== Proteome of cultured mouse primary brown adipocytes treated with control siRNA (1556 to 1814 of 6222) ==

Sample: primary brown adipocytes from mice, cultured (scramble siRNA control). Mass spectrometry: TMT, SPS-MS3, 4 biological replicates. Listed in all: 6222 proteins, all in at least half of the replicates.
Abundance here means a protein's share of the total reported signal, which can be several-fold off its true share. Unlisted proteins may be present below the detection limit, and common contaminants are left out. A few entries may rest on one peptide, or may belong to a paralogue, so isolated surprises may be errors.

1556. Plcb3 1-phosphatidylinositol 4,5-bisphosphate phosphodiesterase beta-3; 0.018%
1557. Snrpd2 Small nuclear ribonucleoprotein Sm D2; 0.018%
1558. Umps Uridine 5'-monophosphate synthase; 0.018%
1559. Kif1b Kinesin-like protein KIF1B; 0.018%
1560. Bin1 Myc box-dependent-interacting protein 1; 0.018%
1561. Srprb Signal recognition particle receptor subunit beta; 0.018%
1562. Uqcrfs1 Cytochrome b-c1 complex subunit Rieske, mitochondrial; 0.018%
1563. Etf1 Eukaryotic peptide chain release factor subunit 1; 0.018%
1564. Gtpbp4 GTP-binding protein 4; 0.018%
1565. Ykt6 Synaptobrevin homolog YKT6; 0.018%
1566. Rac1 Ras-related C3 botulinum toxin substrate 1; 0.018%
1567. Tcerg1 Transcription elongation regulator 1; 0.018%
1568. Tex264 Testis-expressed protein 264 homolog; 0.018%
1569. Macrod1 ADP-ribose glycohydrolase MACROD1; 0.018%
1570. Os9 Protein OS-9; 0.018%
1571. Stk3 Serine/threonine-protein kinase 3; 0.018%
1572. Letmd1 LETM1 domain-containing protein 1; 0.018%
1573. Pnp Purine nucleoside phosphorylase; 0.018%
1574. Taok1 Serine/threonine-protein kinase TAO1; 0.018%
1575. Rbms2 RNA-binding motif, single-stranded-interacting protein 2; 0.018%
1576. Stim1 Stromal interaction molecule 1; 0.018%
1577. Rap1a Ras-related protein Rap-1A; 0.018%
1578. Wbp11 WW domain-binding protein 11; 0.018%
1579. Myo1d Unconventional myosin-Id; 0.018%
1580. Mrpl4 Large ribosomal subunit protein uL4m; 0.018%
1581. Erbin Erbin; 0.018%
1582. Prune1 Exopolyphosphatase PRUNE1; 0.018%
1583. Tefm Transcription elongation factor, mitochondrial; 0.018%
1584. Emc3 ER membrane protein complex subunit 3; 0.018%
1585. Zfp638 Zinc finger protein 638; 0.018%
1586. Ubap2 Ubiquitin-associated protein 2; 0.018%
1587. Add1 Alpha-adducin; 0.018%
1588. Aimp2 Aminoacyl tRNA synthase complex-interacting multifunctional protein 2; 0.018%
1589. Grhpr Glyoxylate reductase/hydroxypyruvate reductase; 0.018%
1590. Me2 NAD-dependent malic enzyme, mitochondrial; 0.018%
1591. Bclaf1 Bcl-2-associated transcription factor 1; 0.018%
1592. Pi4ka Phosphatidylinositol 4-kinase alpha; 0.018%
1593. Twf1 Twinfilin-1; 0.018%
1594. Nedd4l E3 ubiquitin-protein ligase NEDD4-like; 0.018%
1595. Sowahc Ankyrin repeat domain-containing protein SOWAHC; 0.018%
1596. Wnk1 Serine/threonine-protein kinase WNK1; 0.018%
1597. Chordc1 Cysteine and histidine-rich domain-containing protein 1; 0.018%
1598. Sympk Symplekin; 0.018%
1599. Rcn1 Reticulocalbin-1; 0.018%
1600. Washc5 WASH complex subunit 5; 0.018%
1601. Ints6 Integrator complex subunit 6; 0.018%
1602. Hmgcs1 Hydroxymethylglutaryl-CoA synthase, cytoplasmic; 0.018%
1603. Dnaja4 DnaJ homolog subfamily A member 4; 0.018%
1604. Mpst 3-mercaptopyruvate sulfurtransferase; 0.018%
1605. Snx6 Sorting nexin-6; 0.018%
1606. Polb DNA polymerase beta; 0.018%
1607. Rasa1 RAS p21 protein activator 1; 0.018%
1608. Rbm26 RNA-binding protein 26; 0.018%
1609. Uchl3 Ubiquitin carboxyl-terminal hydrolase isozyme L3; 0.018%
1610. Tfb1m Dimethyladenosine transferase 1, mitochondrial; 0.018%
1611. Rps16 Small ribosomal subunit protein uS9; 0.018%
1612. Ghitm Growth hormone-inducible transmembrane protein; 0.018%
1613. Exoc2 Exocyst complex component 2; 0.018%
1614. Cbx3 Chromobox protein homolog 3; 0.018%
1615. Eif3f Eukaryotic translation initiation factor 3 subunit F; 0.018%
1616. Cstb Cystatin-B; 0.018%
1617. Abhd15 Protein ABHD15; 0.018%
1618. Gnpnat1 Glucosamine 6-phosphate N-acetyltransferase; 0.018%
1619. Nae1 NEDD8-activating enzyme E1 regulatory subunit; 0.018%
1620. Actbl2 Beta-actin-like protein 2; 0.018%
1621. Fubp3 Far upstream element (FUSE)-binding protein 3; 0.018%
1622. Gtf3c4 General transcription factor 3C polypeptide 4; 0.018%
1623. Oxsr1 Serine/threonine-protein kinase OSR1; 0.018%
1624. Arf4 ADP-ribosylation factor 4; 0.018%
1625. Iah1 Isoamyl acetate-hydrolyzing esterase 1 homolog; 0.018%
1626. Psmd8 26S proteasome non-ATPase regulatory subunit 8; 0.018%
1627. Slc25a11 Mitochondrial 2-oxoglutarate/malate carrier protein; 0.018%
1628. Ap1m1 AP-1 complex subunit mu-1; 0.018%
1629. Rps13 Small ribosomal subunit protein uS15; 0.018%
1630. Arpc3 Actin-related protein 2/3 complex subunit 3; 0.018%
1631. Myo5a Unconventional myosin-Va; 0.018%
1632. Hagh Hydroxyacylglutathione hydrolase, mitochondrial; 0.018%
1633. Ppm1a Protein phosphatase 1A; 0.018%
1634. Zmpste24 CAAX prenyl protease 1 homolog; 0.017%
1635. Ndufa12 NADH dehydrogenase [ubiquinone] 1 alpha subcomplex subunit 12; 0.017%
1636. Cnot3 CCR4-NOT transcription complex subunit 3; 0.017%
1637. Ociad1 OCIA domain-containing protein 1; 0.017%
1638. Rpl29 Large ribosomal subunit protein eL29; 0.017%
1639. Rer1 Protein RER1; 0.017%
1640. Mrpl49 Large ribosomal subunit protein mL49; 0.017%
1641. Mbnl1 Muscleblind-like protein 1; 0.017%
1642. Gpcpd1 Glycerophosphocholine phosphodiesterase GPCPD1; 0.017%
1643. Gga1 ADP-ribosylation factor-binding protein GGA1; 0.017%
1644. Erp29 Endoplasmic reticulum resident protein 29; 0.017%
1645. Nars2 Asparaginyl-tRNA synthetase; 0.017%
1646. Ptcd1 Pentatricopeptide repeat-containing protein 1, mitochondrial; 0.017%
1647. Hmgcl Hydroxymethylglutaryl-CoA lyase, mitochondrial; 0.017%
1648. Luc7l2 Putative RNA-binding protein Luc7-like 2; 0.017%
1649. Thyn1 Thymocyte nuclear protein 1; 0.017%
1650. Ube3c Ubiquitin-protein ligase E3C; 0.017%
1651. Rap1b Ras-related protein Rap-1b; 0.017%
1652. Cyb5r1 NADH-cytochrome b5 reductase 1; 0.017%
1653. Paics Bifunctional phosphoribosylaminoimidazole carboxylase/phosphoribosylaminoimidazole succinocarboxamide synthetase; 0.017%
1654. Mars2 Methionine--tRNA ligase, mitochondrial; 0.017%
1655. Ubxn1 UBX domain-containing protein 1; 0.017%
1656. Washc2 WASH complex subunit 2; 0.017%
1657. Vps11 Vacuolar protein sorting-associated protein 11 homolog; 0.017%
1658. Mrpl22 Large ribosomal subunit protein uL22m; 0.017%
1659. Sub1 Activated RNA polymerase II transcriptional coactivator p15; 0.017%
1660. Akr1e2 1,5-anhydro-D-fructose reductase; 0.017%
1661. Hsd17b8 (3R)-3-hydroxyacyl-CoA dehydrogenase; 0.017%
1662. Rpl28 Large ribosomal subunit protein eL28; 0.017%
1663. Phlda3 Pleckstrin homology-like domain family A member 3; 0.017%
1664. Wipi2 WD repeat domain phosphoinositide-interacting protein 2; 0.017%
1665. Ergic1 Endoplasmic reticulum-Golgi intermediate compartment protein 1; 0.017%
1666. Bax Apoptosis regulator BAX; 0.017%
1667. Metap2 Methionine aminopeptidase 2; 0.017%
1668. Mgst1 Microsomal glutathione S-transferase 1; 0.017%
1669. Vrk1 Serine/threonine-protein kinase VRK1; 0.017%
1670. Isoc2a Isochorismatase domain-containing protein 2A; 0.017%
1671. Ndufa7 NADH dehydrogenase [ubiquinone] 1 alpha subcomplex subunit 7; 0.017%
1672. Sarnp SAP domain-containing ribonucleoprotein; 0.017%
1673. Glyr1 Cytokine-like nuclear factor N-PAC; 0.017%
1674. Timm13 Mitochondrial import inner membrane translocase subunit Tim13; 0.017%
1675. Pcf11 Pre-mRNA cleavage complex 2 protein Pcf11; 0.017%
1676. Mroh1 Maestro heat-like repeat-containing protein family member 1; 0.017%
1677. Prpf4 U4/U6 small nuclear ribonucleoprotein Prp4; 0.017%
1678. Sgta Small glutamine-rich tetratricopeptide repeat-containing protein alpha; 0.017%
1679. Map1lc3a Microtubule-associated protein 1 light chain 3 alpha; 0.017%
1680. Prelid1 PRELI domain-containing protein 1, mitochondrial; 0.017%
1681. Ganc Neutral alpha-glucosidase C; 0.017%
1682. Nudt9 ADP-ribose pyrophosphatase, mitochondrial; 0.017%
1683. Rexo2 Oligoribonuclease, mitochondrial; 0.017%
1684. Nudt12 NAD-capped RNA hydrolase NUDT12; 0.017%
1685. Rpl37a Large ribosomal subunit protein eL43; 0.017%
1686. Pcmt1 Protein-L-isoaspartate(D-aspartate) O-methyltransferase; 0.017%
1687. Alad Delta-aminolevulinic acid dehydratase; 0.017%
1688. Mideas ELM2 and Myb/SANT-like domain-containing 1; 0.017%
1689. Dhrs9 Dehydrogenase/reductase SDR family member 9; 0.017%
1690. Mdn1 Midasin; 0.017%
1691. Aox1 Aldehyde oxidase 1; 0.017%
1692. Rpa1 Replication protein A 70 kDa DNA-binding subunit; 0.017%
1693. Gnl1 Guanine nucleotide-binding protein-like 1; 0.017%
1694. Sh3glb1 Endophilin-B1; 0.017%
1695. Fam114a1 Protein Noxp20; 0.017%
1696. Pitpnm1 Membrane-associated phosphatidylinositol transfer protein 1; 0.017%
1697. Ik Protein Red; 0.017%
1698. Lasp1 LIM and SH3 domain protein 1; 0.017%
1699. Mme Neprilysin; 0.017%
1700. Camk2g Calcium/calmodulin-dependent protein kinase type II subunit gamma; 0.017%
1701. Dnajb4 DnaJ homolog subfamily B member 4; 0.017%
1702. Nbas Neuroblastoma-amplified sequence; 0.017%
1703. Prkaa1 5'-AMP-activated protein kinase catalytic subunit alpha-1; 0.017%
1704. Lgals3 Galectin-3; 0.017%
1705. Timm29 Mitochondrial import inner membrane translocase subunit Tim29; 0.017%
1706. Eif4h Eukaryotic translation initiation factor 4H; 0.017%
1707. Colgalt1 Procollagen galactosyltransferase 1; 0.017%
1708. H2az2 Histone H2A.V; 0.017%
1709. Gna13 Guanine nucleotide-binding protein subunit alpha-13; 0.017%
1710. Acsl3 Fatty acid CoA ligase Acsl3; 0.017%
1711. Dip2a Disco-interacting protein 2 homolog A; 0.017%
1712. Abcc4 ATP-binding cassette sub-family C member 4; 0.017%
1713. Diaph2 Protein diaphanous homolog 2; 0.017%
1714. Ywhaq 14-3-3 protein theta; 0.017%
1715. Cbx5 Chromobox protein homolog 5; 0.017%
1716. Sort1 Sortilin; 0.017%
1717. Tgfbr3 Transforming growth factor beta receptor type 3; 0.017%
1718. Txndc9 Thioredoxin domain-containing protein 9; 0.017%
1719. Scd2 Stearoyl-CoA desaturase 2; 0.017%
1720. Zzef1 Zinc finger ZZ-type and EF-hand domain-containing protein 1; 0.017%
1721. Cbr4 3-oxoacyl-[acyl-carrier-protein] reductase; 0.017%
1722. Ppp1cc Serine/threonine-protein phosphatase PP1-gamma catalytic subunit; 0.017%
1723. Msi2 RNA-binding protein Musashi homolog 2; 0.017%
1724. Ucp1 Mitochondrial brown fat uncoupling protein 1; 0.016%
1725. Rpusd3 Mitochondrial mRNA pseudouridine synthase Rpusd3; 0.016%
1726. Mapre1 Microtubule-associated protein RP/EB family member 1; 0.016%
1727. Aip AH receptor-interacting protein; 0.016%
1728. Ptgr3 Prostaglandin reductase-3; 0.016%
1729. Zc3h15 Zinc finger CCCH domain-containing protein 15; 0.016%
1730. Trappc11 Trafficking protein particle complex subunit 11; 0.016%
1731. Gtf2f2 General transcription factor IIF subunit 2; 0.016%
1732. Casp6 Caspase-6; 0.016%
1733. Uap1l1 UDP-N-acetylhexosamine pyrophosphorylase-like protein 1; 0.016%
1734. Ccdc90b Coiled-coil domain-containing protein 90B, mitochondrial; 0.016%
1735. Magohb Protein mago nashi homolog 2; 0.016%
1736. Gda Guanine deaminase; 0.016%
1737. Thumpd3 tRNA (guanine(6)-N(2))-methyltransferase THUMP3; 0.016%
1738. Nfs1 Cysteine desulfurase; 0.016%
1739. Edc4 Enhancer of mRNA-decapping protein 4; 0.016%
1740. Mpdz Multiple PDZ domain protein; 0.016%
1741. Npepl1 Probable aminopeptidase NPEPL1; 0.016%
1742. H1-5 Histone H1.5; 0.016%
1743. Lias Lipoyl synthase, mitochondrial; 0.016%
1744. Rad50 DNA repair protein RAD50; 0.016%
1745. Setd3 Actin-histidine N-methyltransferase; 0.016%
1746. Dcaf8 DDB1- and CUL4-associated factor 8; 0.016%
1747. Cox5b Cytochrome c oxidase subunit 5B, mitochondrial; 0.016%
1748. Ppp4r3b Serine/threonine-protein phosphatase 4 regulatory subunit 3B; 0.016%
1749. Rdh14 Retinol dehydrogenase 14; 0.016%
1750. Nolc1 Nucleolar and coiled-body phosphoprotein 1; 0.016%
1751. Plcg1 1-phosphatidylinositol 4,5-bisphosphate phosphodiesterase gamma-1; 0.016%
1752. Pgam5 Serine/threonine-protein phosphatase PGAM5, mitochondrial; 0.016%
1753. Ndufaf4 NADH dehydrogenase [ubiquinone] 1 alpha subcomplex assembly factor 4; 0.016%
1754. Mrpl9 Large ribosomal subunit protein bL9m; 0.016%
1755. Ddah2 Putative hydrolase DDAH2; 0.016%
1756. Bcas3 BCAS3 microtubule associated cell migration factor; 0.016%
1757. Hint1 Adenosine 5'-monophosphoramidase HINT1; 0.016%
1758. Adsl Adenylosuccinate lyase; 0.016%
1759. Arxes1 Adipocyte-related X-chromosome expressed sequence 1; 0.016%
1760. Fam185a Protein FAM185A; 0.016%
1761. Txnrd1 Thioredoxin reductase 1, cytoplasmic; 0.016%
1762. Cog1 Conserved oligomeric Golgi complex subunit 1; 0.016%
1763. Smap1 Stromal membrane-associated protein 1; 0.016%
1764. Stk24 Serine/threonine-protein kinase 24; 0.016%
1765. Macroh2a2 Core histone macro-H2A.2; 0.016%
1766. Atl2 Atlastin-2; 0.016%
1767. Srek1 Splicing regulatory glutamine/lysine-rich protein 1; 0.016%
1768. Naxe NAD(P)H-hydrate epimerase; 0.016%
1769. Pum1 Pumilio homolog 1; 0.016%
1770. Rab10 Ras-related protein Rab-10; 0.016%
1771. Aldh1b1 Aldehyde dehydrogenase X, mitochondrial; 0.016%
1772. Rab5c Ras-related protein Rab-5C; 0.016%
1773. Lpcat3 Lysophospholipid acyltransferase 5; 0.016%
1774. Tmem87a Transmembrane protein 87A; 0.016%
1775. Mrpl24 Large ribosomal subunit protein uL24m; 0.016%
1776. Rps5 Small ribosomal subunit protein uS7; 0.016%
1777. Exoc8 Exocyst complex component 8; 0.016%
1778. Atp11c Phospholipid-transporting ATPase 11C; 0.016%
1779. Abraxas2 BRISC complex subunit Abraxas 2; 0.016%
1780. Hook3 Protein Hook homolog 3; 0.016%
1781. Ube2o (E3-independent) E2 ubiquitin-conjugating enzyme UBE2O; 0.016%
1782. Msra Mitochondrial peptide methionine sulfoxide reductase; 0.016%
1783. Atp1b3 Sodium/potassium-transporting ATPase subunit beta-3; 0.016%
1784. Fxr2 Fragile X mental retardation syndrome-related protein 2; 0.016%
1785. Slc16a3 Monocarboxylate transporter 4; 0.016%
1786. Lamb2 Laminin subunit beta-2; 0.016%
1787. Isca1 Iron-sulfur cluster assembly 1 homolog, mitochondrial; 0.016%
1788. Ass1 Argininosuccinate synthase; 0.016%
1789. Postn Periostin; 0.016%
1790. Ipo4 Importin-4; 0.016%
1791. Xrn1 5'-3' exoribonuclease 1; 0.016%
1792. Supt6h Transcription elongation factor SPT6; 0.016%
1793. Mtch1 Mitochondrial carrier homolog 1; 0.016%
1794. Erp44 Endoplasmic reticulum resident protein 44; 0.016%
1795. Mrpl38 Large ribosomal subunit protein mL38; 0.016%
1796. Ubxn4 UBX domain-containing protein 4; 0.016%
1797. Gyg1 Glycogenin-1; 0.016%
1798. Trmt1l tRNA (guanine(27)-N(2))-dimethyltransferase; 0.016%
1799. Ndufa2 NADH dehydrogenase [ubiquinone] 1 alpha subcomplex subunit 2; 0.016%
1800. QNG1 Queuosine 5'-phosphate N-glycosylase/hydrolase; 0.016%
1801. Cyb5a Cytochrome b5; 0.016%
1802. Vapb Vesicle-associated membrane protein-associated protein B; 0.016%
1803. Hacd3 Very-long-chain (3R)-3-hydroxyacyl-CoA dehydratase 3; 0.016%
1804. Rpl26 Large ribosomal subunit protein uL24; 0.016%
1805. Mul1 Mitochondrial ubiquitin ligase activator of NFKB 1; 0.016%
1806. Hsd17b11 Estradiol 17-beta-dehydrogenase 11; 0.016%
1807. Sltm SAFB-like transcription modulator; 0.016%
1808. Gmfb Glia maturation factor beta; 0.016%
1809. Hbs1l HBS1-like protein; 0.016%
1810. Nufip2 FMR1-interacting protein NUFIP2; 0.016%
1811. Pelp1 Proline-, glutamic acid- and leucine-rich protein 1; 0.016%
1812. Rab1a Ras-related protein Rab-1A; 0.016%
1813. Mtpap Poly(A) RNA polymerase, mitochondrial; 0.016%
1814. Fam136a Protein FAM136A; 0.015%